Title: Mybbp1a, Myb-binding protein 1A in Rattus norvegicus [O35821]

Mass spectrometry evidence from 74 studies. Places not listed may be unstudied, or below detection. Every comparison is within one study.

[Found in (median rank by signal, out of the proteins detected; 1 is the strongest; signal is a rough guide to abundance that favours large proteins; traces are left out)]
- R28 cells: no. 35 of 4200 (1 study)
- RCS cells: no. 74 of 3400 (1 study)
- heart primordium: no. 140 of 7200 (1 study)
- cardiomyocyte-neuron co-culture: no. 120 of 2500 (1 study)
- primitive heart tube: no. 230 of 7100 (1 study)
- INS-1 cells: no. 220 of 5000 (1 study)
- INS-1 832/13 cells: no. 180 of 3200 (1 study)
- astrocytes: no. 240 of 3700 (1 study)
- INS-1E cells: no. 340 of 6300 (2 studies, 150 to 520)
- neurointermediate lobe of pituitary: no. 590 of 7400 (2 studies, 480 to 700)
- oligodendrocyte precursor cells: no. 450 of 3400 (1 study)
- cultured neuronal cells: no. 720 of 6300 (1 study)
- ovary: no. 470 of 2400 (1 study)
- thymus: no. 630 of 3800 (1 study)
- cardiomyocytes: no. 780 of 3500 (4 studies, 630 to 1800)
- C6 cells: no. 500 of 1300 (1 study)
- prostate: no. 930 of 3900 (1 study)
- bone marrow mesenchymal stromal cells: no. 1300 of 7300 (1 study)
- cortical neurons: no. 1100 of 4700 (1 study)
- Sertoli cells: no. 1100 of 4400 (1 study)
- NR8383 cells: no. 1100 of 3600 (2 studies, 700 to 1400)
- biotube graft: no. 760 of 1600 (1 study)
- PC12 cells: no. 1300 of 3600 (3 studies, 1000 to 1700)
- heart ventricle: no. 1100 of 2100 (1 study)
- atrial cardiomyocytes: no. 1600 of 4400 (1 study)
- spermatocytes: no. 1600 of 4300 (1 study)
- liver: no. 1500 of 3400 (11 studies, middle half 1000 to 1700)
- spermatids: no. 1700 of 4200 (1 study)
- spleen: no. 1500 of 2600 (1 study)
- cardiac fibroblasts: no. 1600 of 2800 (1 study)
- brain: no. 1900 of 3500 (3 studies, 1400 to 4600)
- submandibular gland: no. 2300 of 4700 (1 study)
- lung: no. 2400 of 5100 (3 studies, 1900 to 2800)
- frontal cortex: no. 2800 of 6700 (1 study)
- left ventricle: no. 2500 of 5400 (1 study)
- right atrium: no. 2600 of 5700 (1 study)
- kidney: no. 3000 of 7300 (3 studies, 2000 to 3300)
- left atrium: no. 2600 of 5600 (1 study)
- right ventricle: no. 2600 of 5300 (1 study)
- hippocampus: no. 2700 of 5600 (5 studies, 2100 to 4800)
- heart left ventricle: no. 1900 of 2800 (1 study)
- testis: no. 2400 of 4200 (2 studies, 1900 to 2900)
- cerebellum molecular layer: no. 2700 of 5100 (1 study)
- kidney tubules: no. 3000 of 5900 (1 study)
- glomerulus: no. 3000 of 6200 (1 study)
- heart: no. 2700 of 4600 (5 studies, 470 to 3100)
- cerebellar white matter: no. 3000 of 4900 (1 study)
- trigeminal ganglion: no. 3000 of 4800 (1 study)
- spinal cord: no. 3300 of 5700 (2 studies, 2100 to 4500)

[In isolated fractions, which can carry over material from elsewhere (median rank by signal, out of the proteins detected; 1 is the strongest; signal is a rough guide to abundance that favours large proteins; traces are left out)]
- L6 myoblasts, membranes: no. 39 of 6200 (1 study)
- INS-1E cells, membranes: no. 230 of 9300 (1 study)
- INS-1E cells, nucleus: no. 300 of 9300 (1 study)
- liver, microsomes: no. 410 of 5400 (1 study)
- cardiomyocytes, membranes and myofilaments: no. 370 of 1500 (1 study)
- PC12 cells, culture medium: no. 440 of 1900 (1 study)
- cultured neurons, membranes: no. 530 of 2300 (1 study)
- cultured neuronal cells, culture medium: no. 840 of 2900 (1 study)

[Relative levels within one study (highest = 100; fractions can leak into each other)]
- fractions of INS-1E cells: nucleus 100, membranes 80, whole 31, cytoplasm 1

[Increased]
- bile acid diet (1% w/w, 10 days) vs control diet, in colonic epithelial cells isolated from male Wistar Munich rats: 1.5-fold (n=5)
- 24 h after oleic acid vs before treatment, in lung tissue of rats: 1.6-fold (n=3)
- Tbx18 transduction vs GFP transduction, in neonatal rat ventricular myocytes in culture: 1.4-fold (n=5)

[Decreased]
- 3 days of differentiation vs undifferentiated myoblasts, in membrane-enriched fraction of rat L6 myoblast cell line differentiated into myotubes: 1.5-fold (n=3)
- 7-day myotubes vs undifferentiated myoblasts, in membrane-enriched fraction of rat L6 myoblast cell line differentiated into myotubes: 1.9-fold (n=3)

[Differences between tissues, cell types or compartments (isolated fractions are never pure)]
- cardiac fibroblasts vs cardiomyocytes, in Rattus norvegicus: 4.3-fold lower (n=3)
- cytoplasm vs total lysate, in Rattus norvegicus INS-1E cells: 36-fold lower (n=3)
- membrane fraction vs total lysate, in Rattus norvegicus INS-1E cells: 2-fold higher (n=3)
- nucleus vs total lysate, in Rattus norvegicus INS-1E cells: 3-fold higher (n=3)

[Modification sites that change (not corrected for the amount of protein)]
- S1306 phosphorylation (O35821): hyperosmotic stress vs untreated, in differentiated rat L6 myotubes: 3.9-fold higher (n=3)
- S1323 phosphorylation (O35821): hyperosmotic stress vs untreated, in differentiated rat L6 myotubes: 2.6-fold higher (n=3)
- S1325 phosphorylation (O35821): myocardial hypertrophy and fibrosis model vs control, in rat cardiac cells in an in vitro model of myocardial hypertrophy and fibrosis: 1.6-fold lower (n=3)
- S1325 phosphorylation (O35821): hyperosmotic stress vs untreated, in differentiated rat L6 myotubes: 1.9-fold higher (n=3)